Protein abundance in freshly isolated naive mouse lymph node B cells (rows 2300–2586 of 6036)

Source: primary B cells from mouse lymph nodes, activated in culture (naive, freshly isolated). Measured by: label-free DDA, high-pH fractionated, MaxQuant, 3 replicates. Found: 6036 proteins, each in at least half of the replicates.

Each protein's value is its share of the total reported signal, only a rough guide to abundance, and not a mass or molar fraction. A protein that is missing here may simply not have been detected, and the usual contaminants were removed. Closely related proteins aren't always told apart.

| gene | amount (ppm) |
| --- | --- |
| Ccm2 | 33 |
| Man1a1 | 33 |
| Rngtt | 33 |
| Vat1 | 33 |
| Vps33a | 33 |
| Tnfaip8 | 33 |
| Usp3 | 33 |
| Ube2v2 | 33 |
| Nfatc2ip | 33 |
| Derpc | 33 |
| Naxd | 33 |
| Rpp30 | 33 |
| Mta3 | 33 |
| Utp6 | 33 |
| Apaf1 | 32 |
| Cd48 | 32 |
| Ppif | 32 |
| G3bp2 | 32 |
| Klc1 | 32 |
| Bcl10 | 32 |
| Fryl | 32 |
| Ncoa3 | 32 |
| Fau | 32 |
| Nhlrc2 | 32 |
| Arfgap1 | 32 |
| Ermp1 | 32 |
| Zbp1 | 32 |
| Akna | 32 |
| Abcd1 | 32 |
| Dctn3 | 32 |
| Ppp3cb | 32 |
| Kdm5a | 32 |
| Rfc3 | 32 |
| Ebf1/Ebf3 | 32 |
| Ndufb5 | 32 |
| Ikbkg | 32 |
| Agfg1 | 32 |
| Dbt | 32 |
| Vps45 | 32 |
| Dnaja3 | 32 |
| Ptprj | 32 |
| Qrich1 | 32 |
| Tubgcp3 | 32 |
| Nfatc2 | 32 |
| Jpt2 | 32 |
| Sema4d | 32 |
| Cep250 | 32 |
| Luc7l | 32 |
| Gmppa | 32 |
| Scrn2 | 32 |
| Aida | 32 |
| Sugp1 | 32 |
| Helb | 32 |
| Ubl5 | 32 |
| Brd3 | 32 |
| Rbm33 | 32 |
| Uvrag | 31 |
| Ppil2 | 31 |
| Scaf4 | 31 |
| Pogz | 31 |
| Lamp2 | 31 |
| Plekhf2 | 31 |
| Ubr2 | 31 |
| Zc3hc1 | 31 |
| Ptgr2 | 31 |
| Nisch | 31 |
| Ubxn1 | 31 |
| Myo9b | 31 |
| Rida | 31 |
| Sirt2 | 31 |
| Ccz1 | 31 |
| Trpv2 | 31 |
| Ndufc2 | 31 |
| Kat8 | 31 |
| Fhod1 | 31 |
| Nfya | 31 |
| Hdac10 | 31 |
| Isy1 | 31 |
| Tram1 | 31 |
| Ccdc50 | 31 |
| Acp6 | 31 |
| Lyar | 31 |
| Rrp1b | 31 |
| Wtap | 31 |
| Tbcb | 31 |
| Adgre5 | 31 |
| Mycbp2 | 31 |
| Wbp2 | 31 |
| Tsg101 | 31 |
| Mccc2 | 31 |
| Ate1 | 31 |
| Acp1 | 31 |
| Uckl1 | 31 |
| Znf326 | 31 |
| Ifit3 | 31 |
| Smpd4 | 31 |
| Wdr75 | 31 |
| Eif2b4 | 31 |
| Pmpcb | 31 |
| Golga2 | 31 |
| Arhgef7 | 31 |
| Naa50 | 31 |
| Nipsnap1 | 31 |
| Lemd3 | 31 |
| Mavs | 31 |
| Hck | 30 |
| Mesd | 30 |
| Exosc4 | 30 |
| Hsdl2 | 30 |
| Paxbp1 | 30 |
| Cyb5b | 30 |
| Polb | 30 |
| Unc13d | 30 |
| Pfdn6 | 30 |
| Mpp1 | 30 |
| Map2k6 | 30 |
| Dhcr7 | 30 |
| Eif4g3 | 30 |
| Man2c1 | 30 |
| Srbd1 | 30 |
| Aacs | 30 |
| Gyg1 | 30 |
| Nfrkb | 30 |
| Ndufa11 | 30 |
| Bloc1s5 | 30 |
| Tle3 | 30 |
| Asl | 30 |
| Chmp2a | 30 |
| Pold3 | 30 |
| Cpsf4 | 30 |
| Eif2d | 30 |
| Setd1a | 30 |
| Tor3a | 30 |
| Terf2ip | 30 |
| Dcaf8 | 30 |
| Las1l | 30 |
| Mlycd | 30 |
| Serf2 | 30 |
| Sp140 | 30 |
| Stxbp3 | 30 |
| Mepce | 30 |
| Nudcd1 | 30 |
| Atp6v0d1 | 30 |
| Phpt1 | 29 |
| Rassf5 | 29 |
| Lims1 | 29 |
| Tbl1xr1 | 29 |
| Urod | 29 |
| Sgta | 29 |
| Nfs1 | 29 |
| Pdcl3 | 29 |
| Cd44 | 29 |
| Arl1 | 29 |
| Trmt2a | 29 |
| Ncor1 | 29 |
| Wdr18 | 29 |
| Pfdn1 | 29 |
| Iqsec1 | 29 |
| Strn3 | 29 |
| Picalm | 29 |
| Zpr1 | 29 |
| Tomm20 | 29 |
| Dhx36 | 29 |
| Gm2a | 29 |
| Irf2bp2 | 29 |
| Cep135 | 29 |
| Hcfc2 | 29 |
| Csnk2b | 29 |
| Zbtb8os | 29 |
| Prrc1 | 29 |
| Mia2 | 29 |
| Utp14a | 29 |
| Golga5 | 29 |
| Wdr81 | 29 |
| Cars1 | 29 |
| Stim1 | 29 |
| Tprg1l | 29 |
| Bccip | 29 |
| Epsti1 | 29 |
| Cnpy4 | 29 |
| Lrch3 | 29 |
| Cryzl1 | 29 |
| Cpm | 28 |
| Efl1 | 28 |
| Lztfl1 | 28 |
| Irf3 | 28 |
| Ube4b | 28 |
| Eef1e1 | 28 |
| Dynlt3 | 28 |
| Pum1 | 28 |
| Wdr3 | 28 |
| Fam3c | 28 |
| Amdhd2 | 28 |
| Ap3m1 | 28 |
| Usp25 | 28 |
| Hat1 | 28 |
| Cd82 | 28 |
| Zzef1 | 28 |
| Snap23 | 28 |
| Ylpm1 | 28 |
| Znf148 | 28 |
| Plcl2 | 28 |
| P01638 | 28 |
| Rdh14 | 28 |
| Cmah | 28 |
| Trappc11 | 28 |
| Ighg/Ighg2a | 28 |
| Ints10 | 28 |
| Znf830 | 28 |
| Wac | 28 |
| Lig3 | 28 |
| Trappc3 | 28 |
| Pip4k2c | 28 |
| Trim5 | 28 |
| Bms1 | 28 |
| Ada | 28 |
| Lmna | 28 |
| Wdr37 | 28 |
| Rhot1 | 27 |
| Trappc12 | 27 |
| Rrp1 | 27 |
| Ring1 | 27 |
| Lactb2 | 27 |
| Mre11 | 27 |
| Lmbrd1 | 27 |
| Ndufb3 | 27 |
| Nol6 | 27 |
| Irf2 | 27 |
| Dhx58 | 27 |
| Dstn | 27 |
| Pcyox1 | 27 |
| Kpna6 | 27 |
| Phf1 | 27 |
| Pank4 | 27 |
| Pts | 27 |
| Ado | 27 |
| Dennd3 | 27 |
| Hexim1 | 27 |
| Irak3 | 27 |
| Dtx3l | 27 |
| Mtor | 27 |
| Mdn1 | 27 |
| Snx30 | 27 |
| Ddrgk1 | 27 |
| Tbc1d13 | 27 |
| Myl12b/Myl9 | 27 |
| Oxsm | 27 |
| Snx4 | 27 |
| Armc8 | 27 |
| Gfm2 | 27 |
| Dmap1 | 27 |
| Mtx1 | 27 |
| Rabgap1 | 27 |
| Lamp1 | 27 |
| Nop14 | 27 |
| Nol7 | 27 |
| Dnajc11 | 27 |
| Dhx30 | 27 |
| Ptms | 27 |
| Cul2 | 27 |
| Eif2s3y | 26 |
| IntS13 | 26 |
| Sdad1 | 26 |
| Gmeb2 | 26 |
| Psat1 | 26 |
| Nadk2 | 26 |
| Klc4 | 26 |
| Pithd1 | 26 |
| Unc45a | 26 |
| Efr3a | 26 |
| Hspa2 | 26 |
| Vezf1 | 26 |
| Daxx | 26 |
| Urb1 | 26 |
| Paox | 26 |
| Ints2 | 26 |
| Ttll12 | 26 |
| Gcc2 | 26 |
| Txnrd2 | 26 |
| Dnajc5 | 26 |
| Clec2d | 26 |
| Alg5 | 26 |
| Igkv12-41 | 26 |
| Zmat2 | 26 |
| Arrb1 | 26 |
| Rbm19 | 26 |
| Parvg | 26 |